Carn_acyltransf domain-containing protein (CPT2) in Gallus gallus [F1P1U3]

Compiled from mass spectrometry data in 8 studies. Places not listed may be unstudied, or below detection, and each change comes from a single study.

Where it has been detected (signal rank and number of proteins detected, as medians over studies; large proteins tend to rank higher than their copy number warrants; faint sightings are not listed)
* liver — rank 380 of 3300 (2 studies, 320 to 450)
* bursa of Fabricius (Gallus gallus with Reticuloendotheliosis virus) — rank 1100 of 5600 (1 study)
* skeletal muscle — rank 550 of 1000 (1 study)
* brain — rank 2000 of 6300 (1 study)
* chondrogenic micromass culture — rank 2000 of 5900 (1 study)
* DT40 cells — rank 2200 of 5100 (2 studies, 1700 to 2600)

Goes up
* day 15 vs day 1 of chondrogenic culture, in chondrogenic micromass cultures from chicken embryonic limb bud chondroprogenitor cells: 1.7x (n=3)
* day 6 vs day 1 of chondrogenic culture, in chondrogenic micromass cultures from chicken embryonic limb bud chondroprogenitor cells: 1.9x (n=3)

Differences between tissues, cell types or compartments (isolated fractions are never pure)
* migrasomes (trypsin) vs cell body, in Gallus gallus embryo cells: 2x higher (n=2)